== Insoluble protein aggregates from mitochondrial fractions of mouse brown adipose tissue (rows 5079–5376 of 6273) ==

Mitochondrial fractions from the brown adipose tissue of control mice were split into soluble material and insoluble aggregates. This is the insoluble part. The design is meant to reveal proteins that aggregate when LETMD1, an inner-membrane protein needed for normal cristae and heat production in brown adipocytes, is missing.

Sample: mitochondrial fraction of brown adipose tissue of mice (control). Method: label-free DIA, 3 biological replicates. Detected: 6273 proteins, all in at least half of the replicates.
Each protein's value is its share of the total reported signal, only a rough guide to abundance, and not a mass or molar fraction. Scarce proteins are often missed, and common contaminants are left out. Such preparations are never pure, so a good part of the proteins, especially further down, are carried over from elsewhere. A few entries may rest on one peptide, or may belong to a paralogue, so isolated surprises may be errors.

Gene name	Description	Abundance (ppm)	Detected in	Known location
Cadm3	Cell adhesion molecule 3	6.9	3/3	cell membrane and cell junction
Mcl1	Induced myeloid leukemia cell differentiation protein Mcl-1 homolog	6.9	3/3	membrane and cytoplasm
Samd9l	Sterile alpha motif domain-containing protein 9-like	6.9	2/3	early endosome and mitochondrion
Pea15	Astrocytic phosphoprotein PEA-15	6.9	3/3	cytoplasm
C8b	Complement component C8 beta chain	6.9	3/3	secreted and target cell membrane
Adprh	ADP-ribosylhydrolase ARH1	6.9	2/3	
Ilkap	Integrin-linked kinase-associated serine/threonine phosphatase 2C	6.9	3/3	cytoplasm
Pum2	Pumilio homolog 2	6.9	3/3	
Ankrd44	Serine/threonine-protein phosphatase 6 regulatory ankyrin repeat subunit B	6.9	3/3	
Bfar	Bifunctional apoptosis regulator	6.8	3/3	endoplasmic reticulum
Fubp1	Far upstream element-binding protein 1	6.8	3/3	nucleus
Rbbp4	Histone-binding protein RBBP4	6.8	3/3	nucleus and chromosome
Edc3	Enhancer of mRNA-decapping protein 3	6.8	3/3	cytoplasm and p-body
Abl2	Tyrosine-protein kinase ABL2	6.8	3/3	cytoplasm and cytoskeleton
Slc25a33	Solute carrier family 25 member 33	6.8	3/3	mitochondrion
Ctsl	Procathepsin L	6.8	3/3	lysosome and apical cell membrane
Pgm3	Phosphoacetylglucosamine mutase	6.8	3/3	
Uba3	NEDD8-activating enzyme E1 catalytic subunit	6.8	3/3	
Gss	Glutathione synthetase	6.8	3/3	
Ppef2	Serine/threonine-protein phosphatase with EF-hands 2	6.8	3/3	
Btf3	Transcription factor BTF3	6.8	3/3	cytoplasm and nucleus
Ncbp3	Nuclear cap-binding protein subunit 3	6.8	3/3	nucleus and cytoplasm
Sart1	U4/U6.U5 tri-snRNP-associated protein 1	6.8	3/3	nucleus
Slc30a1	Proton-coupled zinc antiporter SLC30A1	6.8	3/3	cell membrane and basolateral cell membrane
Ifngr1	Interferon gamma receptor 1	6.8	3/3	cell membrane
Cdc42bpa	Serine/threonine-protein kinase MRCK alpha	6.8	3/3	cytoplasm and cell projection
Rbm27	RNA-binding protein 27	6.8	3/3	cytoplasm and nucleus
Nfic	Nuclear factor 1 C-type	6.8	3/3	nucleus
Ddx47	Probable ATP-dependent RNA helicase DDX47	6.8	3/3	nucleus and nucleolus
Cmip	C-Maf-inducing protein	6.8	3/3	nucleus and cytoplasm
Ube4b	Ubiquitin conjugation factor E4 B	6.8	3/3	cytoplasm and nucleus
Paox	Peroxisomal N(1)-acetyl-spermine/spermidine oxidase	6.8	3/3	peroxisome and cytoplasm
Slc5a3	Sodium/myo-inositol cotransporter	6.8	3/3	apical cell membrane and basolateral cell membrane
Map4k2	Mitogen-activated protein kinase kinase kinase kinase 2	6.8	3/3	cytoplasm and basolateral cell membrane
Pin1	Peptidyl-prolyl cis-trans isomerase NIMA-interacting 1	6.7	3/3	nucleus and cytoplasm
Alox5ap	Arachidonate 5-lipoxygenase-activating protein	6.7	3/3	
Dok2	Docking protein 2	6.7	3/3	
Snrnp40	U5 small nuclear ribonucleoprotein 40 kDa protein	6.7	3/3	nucleus
Tmem263	Transmembrane protein 263	6.7	3/3	membrane
RO60	RNA-binding protein Ro60	6.7	3/3	cytoplasm
Arhgap21	Rho GTPase-activating protein 21	6.7	3/3	Golgi and cell junction
Slc19a1	Reduced folate transporter	6.7	3/3	cell membrane and apical cell membrane
Adgrl2	Adhesion G protein-coupled receptor L2	6.7	3/3	postsynaptic cell membrane
Dhx38	RNA helicase	6.7	3/3	
Mast4	Microtubule-associated serine/threonine-protein kinase 4	6.7	3/3	cytoplasm
H2-M3	Histocompatibility 2, M region locus 3	6.7	3/3	
Rnf40	E3 ubiquitin-protein ligase BRE1B	6.7	3/3	nucleus
Sytl4	Synaptotagmin-like protein 4	6.7	2/3	membrane and cytoplasmic vesicle
Cntn1	Contactin-1	6.7	3/3	cell membrane
Chd1l	Chromodomain-helicase-DNA-binding protein 1-like	6.7	3/3	nucleus and chromosome
Myoz1	Myozenin-1	6.7	3/3	nucleus and cell projection
Vps8	Vacuolar protein sorting-associated protein 8 homolog	6.7	3/3	
Zc3h4	Zinc finger CCCH domain-containing protein 4	6.7	3/3	chromosome
A430005L14Rik	UPF0688 protein C1orf174 homolog	6.7	2/3	nucleus
Diablo	Diablo IAP-binding mitochondrial protein	6.7	3/3	mitochondrion and cytoplasm
Bcap29	B-cell receptor-associated protein 29	6.6	3/3	endoplasmic reticulum
Tnnc2	Troponin C, skeletal muscle	6.6	3/3	
Acy3	N-acyl-aromatic-L-amino acid amidohydrolase (carboxylate-forming)	6.6	2/3	apical cell membrane and cytoplasm
Osbpl2	Oxysterol-binding protein-related protein 2	6.6	3/3	cytoplasm and cytosol
Bsdc1	BSD domain-containing protein 1	6.6	3/3	
Mat2b	Methionine adenosyltransferase 2 subunit beta	6.6	3/3	
Gfod1	Glucose-fructose oxidoreductase domain-containing protein 1	6.6	3/3	secreted
Usp16	Ubiquitin carboxyl-terminal hydrolase 16	6.6	3/3	nucleus and cytoplasm
Zdhhc5	Palmitoyltransferase ZDHHC5	6.6	3/3	cell membrane
Eps8	Epidermal growth factor receptor kinase substrate 8	6.6	3/3	cytoplasm and cell cortex
Hmgb2	High mobility group protein B2	6.6	3/3	nucleus and chromosome
Pid1	PTB-containing, cubilin and LRP1-interacting protein	6.6	3/3	cytoplasm
Cog8	Conserved oligomeric Golgi complex subunit 8	6.6	3/3	Golgi
Rab43	Rab43 protein	6.6	3/3	
Rab3b	Ras-related protein Rab-3B	6.6	3/3	cell membrane and Golgi
Tmem141	Transmembrane protein 141	6.6	3/3	membrane
Fam210b	Protein FAM210B, mitochondrial	6.6	3/3	mitochondrion
Dennd5a	DENN domain-containing protein 5A	6.6	3/3	Golgi
Sypl2	Synaptophysin-like protein 2	6.6	3/3	membrane
Setd7	Histone-lysine N-methyltransferase SETD7	6.6	3/3	nucleus and chromosome
Gbp6	Guanylate-binding protein 6	6.6	3/3	cytoplasmic vesicle
Cbr3	Carbonyl reductase [NADPH] 3	6.6	3/3	cytoplasm
Pds5a	Sister chromatid cohesion protein PDS5 homolog A	6.6	3/3	nucleus
Sdf2l1	Stromal cell-derived factor 2-like protein 1	6.6	3/3	endoplasmic reticulum
Tmppe	Transmembrane protein with metallophosphoesterase domain	6.6	3/3	
Bmpr2	Bone morphogenetic protein receptor type-2	6.6	3/3	cell membrane
Hikeshi	Protein Hikeshi	6.6	2/3	cytoplasm and cytosol
Sardh	Sarcosine dehydrogenase, mitochondrial	6.6	3/3	mitochondrion
Nucb2	Nucleobindin-2	6.6	3/3	cytoplasm and perikaryon
P3h1	Prolyl 3-hydroxylase 1	6.6	3/3	endoplasmic reticulum and secreted
Abca3	Phospholipid-transporting ATPase ABCA3	6.5	3/3	endosome and multivesicular body membrane
Sigirr	Single Ig IL-1-related receptor	6.5	3/3	membrane
Ipo8	Importin-8	6.5	3/3	cytoplasm and nucleus
Dnlz	DNL-type zinc finger protein	6.5	3/3	mitochondrion
S1pr1	Sphingosine 1-phosphate receptor 1	6.5	3/3	cell membrane and endosome
Hal	Histidine ammonia-lyase	6.5	3/3	
Prpsap2	Phosphoribosyl pyrophosphate synthase-associated protein 2	6.5	3/3	
Pign	GPI ethanolamine phosphate transferase 1	6.5	3/3	
Cd34	Hematopoietic progenitor cell antigen CD34	6.5	3/3	membrane
Gucy1a2	Guanylate cyclase	6.5	3/3	
Mthfd1l	Monofunctional C1-tetrahydrofolate synthase, mitochondrial	6.5	3/3	mitochondrion
Sema4b	Semaphorin-4B	6.5	3/3	membrane
Stn1	CST complex subunit STN1	6.5	3/3	nucleus and chromosome
Tkfc	Triokinase/FMN cyclase	6.5	3/3	
Lyst	Lysosomal-trafficking regulator	6.5	3/3	cytoplasm
Lrrc41	Leucine-rich repeat-containing protein 41	6.5	3/3	
Mical1	[F-actin]-monooxygenase MICAL1	6.5	3/3	cytoplasm and cytoskeleton
Fam3a	Protein FAM3A	6.5	3/3	secreted
Trim26	Tripartite motif-containing protein 26	6.5	3/3	cytoplasm and nucleus
Rmnd5a	E3 ubiquitin-protein ligase RMND5A	6.5	3/3	nucleus and nucleoplasm
Hcar1	Hydroxycarboxylic acid receptor 1	6.5	2/3	cell membrane
Grwd1	Glutamate-rich WD repeat-containing protein 1	6.5	3/3	nucleus and nucleolus
Krcc1	Lysine-rich coiled-coil protein 1	6.5	3/3	
As3mt	Arsenite methyltransferase	6.5	3/3	cytoplasm and cytosol
Nol3	Nucleolar protein 3	6.4	3/3	cytoplasm and mitochondrion
Ano1	Anoctamin-1	6.4	3/3	apical cell membrane and presynapse
Ppl	Periplakin	6.4	3/3	cell junction and desmosome
Pdpk1	3-phosphoinositide-dependent protein kinase 1	6.4	3/3	cytoplasm and nucleus
Rdh11	Retinol dehydrogenase 11	6.4	3/3	endoplasmic reticulum
Atp7a	Copper-transporting ATPase 1	6.4	3/3	Golgi and cell membrane
Fam171a1	Family with sequence similarity 171, member A1	6.4	3/3	
Abca8a	ABC-type organic anion transporter ABCA8A	6.4	3/3	cell membrane and basolateral cell membrane
Impa2	Inositol monophosphatase 2	6.4	2/3	cytoplasm
Clcn7	H(+)/Cl(-) exchange transporter 7	6.4	3/3	lysosome
Mertk	Tyrosine-protein kinase Mer	6.4	3/3	cell membrane
Btaf1	B-TFIID TATA-box-binding protein-associated factor 1	6.4	3/3	
Ppp2r5c	Serine/threonine-protein phosphatase 2A 56 kDa regulatory subunit gamma isoform	6.4	3/3	nucleus and chromosome
Enpp5	Ectonucleotide pyrophosphatase/phosphodiesterase family member 5	6.4	3/3	secreted and membrane
Itgb3	Integrin beta-3	6.4	3/3	cell membrane and cell projection
Snx7	Sorting nexin-7	6.4	3/3	
Cpped1	Serine/threonine-protein phosphatase CPPED1	6.4	3/3	cytoplasm
Ifi205a	Interferon-activable protein 205-A	6.4	3/3	nucleus
Ighv14-1	Immunoglobulin heavy variable 14-1	6.4	3/3	
Pld1	Phospholipase D1	6.4	2/3	cytoplasm and perinuclear region
Maff	Transcription factor MafF	6.4	3/3	nucleus
Mef2d	Myocyte-specific enhancer factor 2D	6.4	3/3	nucleus
Serinc1	Serine incorporator 1	6.4	3/3	endoplasmic reticulum
Nedd1	Protein NEDD1	6.4	3/3	cytoplasm and cytoskeleton
Fhip1b	FHF complex subunit HOOK-interacting protein 1B	6.4	3/3	
Dcp1a	mRNA-decapping enzyme 1A	6.4	3/3	cytoplasm and p-body
Dazap1	DAZ-associated protein 1	6.4	3/3	cytoplasm and nucleus
Nck2	Cytoplasmic protein NCK2	6.4	3/3	cytoplasm and endoplasmic reticulum
Fntb	Protein farnesyltransferase subunit beta	6.4	3/3	
Sncg	Gamma-synuclein	6.4	3/3	cytoplasm and perinuclear region
Aldh16a1	Aldehyde dehydrogenase family 16 member A1	6.4	3/3	
Aebp1	Adipocyte enhancer-binding protein 1	6.4	3/3	secreted and cytoplasm
Fkbp10	Peptidyl-prolyl cis-trans isomerase FKBP10	6.4	3/3	endoplasmic reticulum
Sypl	Synaptophysin-like protein	6.4	3/3	
Acyp1	Acylphosphatase-1	6.4	3/3	
Txndc17	Thioredoxin domain-containing protein 17	6.4	3/3	cytoplasm
Tatdn1	Deoxyribonuclease TATDN1	6.4	3/3	nucleus
Cemip2	Cell surface hyaluronidase	6.4	3/3	cell membrane
Scamp2	Secretory carrier-associated membrane protein 2	6.4	3/3	Golgi and recycling endosome membrane
Ciapin1	Anamorsin	6.4	3/3	cytoplasm and nucleus
Ddx27	Probable ATP-dependent RNA helicase DDX27	6.3	3/3	nucleus and nucleolus
Wdr20	WD repeat-containing protein 20	6.3	3/3	
Arhgef9	Collybistin	6.3	3/3	
Oxr1	Oxidation resistance protein 1	6.3	3/3	mitochondrion and nucleus
Snx24	Sorting nexin-24	6.3	3/3	cytoplasmic vesicle membrane
Nagk	N-acetyl-D-glucosamine kinase	6.3	3/3	
Galm	Galactose mutarotase	6.3	3/3	cytoplasm
H3c2	Histone H3.2	6.3	3/3	nucleus and chromosome
P2rx7	P2X purinoceptor 7	6.3	3/3	cell membrane
Eogt	EGF domain-specific O-linked N-acetylglucosamine transferase	6.3	3/3	endoplasmic reticulum
Herc1	HECT and RLD domain-containing E3 ubiquitin protein ligase family member 1	6.3	3/3	
Commd4	COMM domain-containing protein 4	6.3	3/3	cytoplasm and nucleus
Zfand2b	AN1-type zinc finger protein 2B	6.3	3/3	endoplasmic reticulum
Galk2	N-acetylgalactosamine kinase	6.3	2/3	
Cdk9	Cyclin-dependent kinase 9	6.3	3/3	nucleus and cytoplasm
Selenos	Selenoprotein S	6.3	3/3	endoplasmic reticulum and cytoplasm
Pfas	Phosphoribosylformylglycinamidine synthase	6.3	2/3	cytoplasm
Crnkl1	Crooked neck-like protein 1	6.3	3/3	nucleus
Rcn3	Reticulocalbin-3	6.3	3/3	endoplasmic reticulum
Smo	Protein smoothened	6.3	3/3	cell membrane and cell projection
Supt4h1a/Supt4h1b	Transcription elongation factor SPT4-A	6.3	2/3	nucleus
Acvr1c	Activin receptor type-1C	6.2	3/3	cell membrane
Rabep1	Rab GTPase-binding effector protein 1	6.2	3/3	cytoplasm and early endosome
Myh1	Myosin-1	6.2	3/3	cytoplasm and myofibril
Abcc10	ATP-binding cassette sub-family C member 10	6.2	3/3	cell membrane and basolateral cell membrane
Nherf2	Na(+)/H(+) exchange regulatory cofactor NHE-RF2	6.2	3/3	endomembrane system and nucleus
Atg16l1	Autophagy-related protein 16-1	6.2	3/3	cytoplasm and preautophagosomal structure membrane
Usp14	Ubiquitin carboxyl-terminal hydrolase 14	6.2	3/3	cytoplasm and cell membrane
Cul2	Cullin-2	6.2	3/3	nucleus
Esr1	Estrogen receptor	6.2	3/3	nucleus and cytoplasm
Abracl	Costars family protein ABRACL	6.2	3/3	
Cep43	Centrosomal protein 43	6.2	3/3	cytoplasm and cytoskeleton
Heatr5b	HEAT repeat-containing protein 5B	6.2	3/3	cytoplasm and perinuclear region
P4ha2	Prolyl 4-hydroxylase subunit alpha-2	6.2	3/3	endoplasmic reticulum
Cln6	Ceroid-lipofuscinosis, neuronal 6	6.2	3/3	
Tprkb	EKC/KEOPS complex subunit Tprkb	6.2	3/3	cytoplasm and cytosol
Pcid2	PCI domain-containing protein 2	6.2	3/3	cytoplasm and nucleus
Ate1	Arginyl-tRNA--protein transferase 1	6.2	3/3	nucleus and cytoplasm
Cend1	Cell cycle exit and neuronal differentiation protein 1	6.2	3/3	membrane
Ddx20	Probable ATP-dependent RNA helicase DDX20	6.2	3/3	cytoplasm and nucleus
App	Amyloid-beta precursor protein	6.2	3/3	cell membrane and membrane
Sec24a	Protein transport protein Sec24A	6.2	3/3	
Pi4k2b	Phosphatidylinositol 4-kinase type 2-beta	6.2	3/3	cytoplasm and cytosol
Gale	UDP-glucose 4-epimerase	6.1	3/3	
Fgd2	FYVE, RhoGEF and PH domain-containing protein 2	6.1	2/3	cytoplasm and nucleus
Stard3nl	STARD3 N-terminal-like protein	6.1	2/3	late endosome membrane
Ube2v2	Ubiquitin-conjugating enzyme E2 variant 2	6.1	3/3	
Ube2o	(E3-independent) E2 ubiquitin-conjugating enzyme UBE2O	6.1	3/3	cytoplasm and nucleus
Unc93b1	Protein unc-93 homolog B1	6.1	3/3	endoplasmic reticulum and endosome
Efcab14	EF-hand calcium-binding domain-containing protein 14	6.1	2/3	
Crybg3	Beta/gamma crystallin domain-containing protein 3	6.1	3/3	
Lxn	Latexin	6.1	3/3	cytoplasm
Cyp4f16	Cytochrome P450 CYP4F16	6.1	3/3	
Umps	Uridine 5'-monophosphate synthase	6.1	3/3	
Evi2b	Protein EVI2B	6.1	3/3	membrane
Cnksr3	Connector enhancer of kinase suppressor of ras 3	6.1	3/3	cytoplasm and apical cell membrane
Camsap1	Calmodulin-regulated spectrin-associated protein 1	6.1	3/3	cytoplasm and cytoskeleton
Nfix	Nuclear factor 1	6.1	3/3	
Rbx1	E3 ubiquitin-protein ligase RBX1	6.1	2/3	cytoplasm and nucleus
Slit3	Slit homolog 3 protein	6.1	3/3	secreted
Psmf1	Proteasome inhibitor PI31 subunit	6.1	3/3	cytoplasm and endoplasmic reticulum
Rbpj	Recombining binding protein suppressor of hairless	6.1	3/3	nucleus and cytoplasm
Ube2q1	Ubiquitin-conjugating enzyme E2 Q1	6.1	2/3	nucleus and cell projection
Uxs1	UDP-glucuronic acid decarboxylase 1	6.1	3/3	Golgi
Th	Tyrosine 3-monooxygenase	6.1	3/3	cytoplasm and perinuclear region
Rin1	Ras and Rab interactor 1	6.1	3/3	cytoplasm and membrane
Man1a1	Mannosyl-oligosaccharide 1,2-alpha-mannosidase IA	6	3/3	Golgi
Abl1	Tyrosine-protein kinase ABL1	6	3/3	cytoplasm and cytoskeleton
Tnfaip3	Tumor necrosis factor alpha-induced protein 3	6	3/3	cytoplasm and nucleus
Man1b1	Endoplasmic reticulum mannosyl-oligosaccharide 1,2-alpha-mannosidase	6	3/3	endoplasmic reticulum
Gpsm3	G-protein-signaling modulator 3	6	3/3	cytoplasm
Skap2	Src kinase-associated phosphoprotein 2	6	3/3	cytoplasm
Tmem69	Transmembrane protein 69	6	3/3	membrane
Cd5l	CD5 antigen-like	6	2/3	secreted and cytoplasm
Rexo2	Oligoribonuclease, mitochondrial	6	3/3	mitochondrion and cytoplasm
Asrgl1	Isoaspartyl peptidase/L-asparaginase	6	3/3	cytoplasm
Myo5b	Unconventional myosin-Vb	6	3/3	cytoplasm
Cotl1	Coactosin-like protein	6	2/3	cytoplasm and cytoskeleton
Eri3	ERI1 exoribonuclease 3	6	3/3	
Extl3	Exostosin-like 3	6	3/3	endoplasmic reticulum and Golgi
Qtrt2	Queuine tRNA-ribosyltransferase accessory subunit 2	6	3/3	cytoplasm and mitochondrion
Mcpt3	Mast cell protease 3	6	2/3	
Wdr70	WD repeat-containing protein 70	6	3/3	
Sec24d	Sec24-related gene family, member D (S. cerevisiae)	6	3/3	
Casp12	Caspase-12	6	3/3	
Fcgr1	High affinity immunoglobulin gamma Fc receptor I	6	2/3	cell membrane
Sdr42e1	Short-chain dehydrogenase/reductase family 42E member 1	6	2/3	membrane
Aox1	Aldehyde oxidase 1	6	3/3	
Shroom1	Protein Shroom1	6	3/3	cytoplasm and cytoskeleton
Get1	Guided entry of tail-anchored proteins factor 1	6	3/3	endoplasmic reticulum
Specc1l	Cytospin-A	5.9	3/3	cytoplasm and cytoskeleton
Sephs2	Selenide, water dikinase 2	5.9	3/3	
Gigyf1	GRB10-interacting GYF protein 1	5.9	3/3	
Reps2	RalBP1-associated Eps domain-containing protein 2	5.9	3/3	cytoplasm
Zdhhc6	Palmitoyltransferase ZDHHC6	5.9	3/3	endoplasmic reticulum
Wdr6	tRNA (34-2'-O)-methyltransferase regulator WDR6	5.9	3/3	cytoplasm
Lama5	Laminin subunit alpha-5	5.9	3/3	secreted and extracellular space
Ubac1	Ubiquitin-associated domain-containing protein 1	5.9	3/3	cytoplasm
Snx8	Sorting nexin-8	5.9	3/3	early endosome membrane
Ormdl3	ORM1-like protein 3	5.9	3/3	endoplasmic reticulum
Nr3c1	Glucocorticoid receptor	5.9	3/3	cytoplasm and nucleus
Gramd1b	Protein Aster-B	5.9	2/3	endoplasmic reticulum and cell membrane
Prpsap1	Phosphoribosyl pyrophosphate synthase-associated protein 1	5.9	3/3	
Crlf3	Cytokine receptor-like factor 3	5.9	2/3	cytoplasm
Pik3ca	Phosphatidylinositol 4,5-bisphosphate 3-kinase catalytic subunit alpha isoform	5.9	3/3	
Nagpa	N-acetylglucosamine-1-phosphodiester alpha-N-acetylglucosaminidase	5.9	3/3	Golgi
Map4k5	Mitogen-activated protein kinase kinase kinase kinase 5	5.9	3/3	cytoplasm
Sdf2	Stromal cell-derived factor 2	5.9	3/3	secreted
Ddx50	ATP-dependent RNA helicase DDX50	5.9	3/3	nucleus and nucleolus
Sec14l4	SEC14-like protein 4	5.8	3/3	
Mark3	MAP/microtubule affinity-regulating kinase 3	5.8	3/3	cell membrane and cell projection
Mindy1	Ubiquitin carboxyl-terminal hydrolase MINDY-1	5.8	3/3	
Pofut2	GDP-fucose protein O-fucosyltransferase 2	5.8	3/3	endoplasmic reticulum and Golgi
Aagab	Alpha- and gamma-adaptin-binding protein p34	5.8	3/3	cytoplasm and cytosol
Gmppa	Mannose-1-phosphate guanylyltransferase regulatory subunit alpha	5.8	3/3	cytoplasm
Syn2	Synapsin-2	5.8	3/3	synapse
Cd9	CD9 antigen	5.8	3/3	cell membrane and membrane
Golph3l	Golgi phosphoprotein 3-like	5.8	3/3	Golgi
Cntrob	Centrobin	5.8	3/3	cytoplasm and cytoskeleton
Lmo7	LIM domain only 7	5.8	3/3	
Tm2d2	TM2 domain-containing protein 2	5.8	3/3	membrane
Man2b2	Epididymis-specific alpha-mannosidase	5.8	3/3	secreted
Proc	Vitamin K-dependent protein C	5.8	3/3	secreted and Golgi
C1galt1	Glycoprotein-N-acetylgalactosamine 3-beta-galactosyltransferase 1	5.8	2/3	membrane
Alg10b	Dol-P-Glc:Glc(2)Man(9)GlcNAc(2)-PP-Dol alpha-1,2-glucosyltransferase	5.8	3/3	endoplasmic reticulum
Dnmbp	Dynamin-binding protein	5.8	3/3	cytoplasm and Golgi
Pxmp2	Peroxisomal membrane protein 2	5.8	3/3	
Fndc1	Fibronectin type III domain-containing 1	5.8	3/3	
Ggh	Gamma-glutamyl hydrolase	5.8	3/3	secreted and extracellular space
2510002D24Rik	Synaptic plasticity regulator PANTS	5.8	3/3	synapse and synaptic cleft
Atp11b	Phospholipid-transporting ATPase IF	5.8	3/3	recycling endosome membrane and early endosome
Dvl1	Segment polarity protein dishevelled homolog DVL-1	5.8	3/3	cell membrane and cytoplasm
Arhgef10l	Rho guanine nucleotide exchange factor 10-like protein	5.8	3/3	cytoplasm
Slc15a4	Solute carrier family 15 member 4	5.8	3/3	lysosome and endosome membrane
Cdip1	Cell death-inducing p53-target protein 1	5.8	3/3	late endosome membrane and lysosome
Pank4	4'-phosphopantetheine phosphatase	5.7	3/3	cytoplasm
Syt2	Synaptotagmin-2	5.7	3/3	cytoplasmic vesicle and secretory vesicle
Evi5l	Ecotropic viral integration site 5-like	5.7	3/3	
Dipk2a	Divergent protein kinase domain 2A	5.7	3/3	Golgi and cytoplasmic vesicle
Eny2	Transcription and mRNA export factor ENY2	5.7	3/3	nucleus and nucleoplasm
Dpp3	Dipeptidyl peptidase 3	5.7	3/3	cytoplasm and cytosol
Dync2i1	Cytoplasmic dynein 2 intermediate chain 1	5.7	3/3	cell projection and cilium
Rnf113a2	Ring finger protein 113A2	5.7	3/3	
Poglut3	Protein O-glucosyltransferase 3	5.7	3/3	endoplasmic reticulum
Sephs1	Selenide, water dikinase 1	5.7	3/3	cell membrane and nucleus
Nod1	Nucleotide-binding oligomerization domain-containing protein 1	5.7	3/3	cell membrane and apical cell membrane
Dock5	Dedicator of cytokinesis protein 5	5.7	3/3	cytoplasm and cell membrane
Cfap410	Cilia- and flagella-associated protein 410	5.7	3/3	cell projection and cilium
Casq2	Calsequestrin-2	5.7	3/3	sarcoplasmic reticulum lumen